Danio rerio nqo1, NAD(P)H dehydrogenase, quinone 1

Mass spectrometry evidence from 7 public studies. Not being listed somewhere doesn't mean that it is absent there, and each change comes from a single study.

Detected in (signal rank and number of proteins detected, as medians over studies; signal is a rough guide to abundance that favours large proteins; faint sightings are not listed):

gastrointestinal tract  rank 95 of 1700 (1 study)
liver  rank 280 of 5200 (1 study)
larva  rank 1100 of 6000 (1 study)
eye  rank 880 of 2700 (1 study)
larval trunk  rank 1600 of 5700 (1 study)
sperm  rank 1500 of 4700 (1 study)
ventricle  rank 2200 of 5000 (1 study)
atrium  rank 2400 of 5300 (1 study)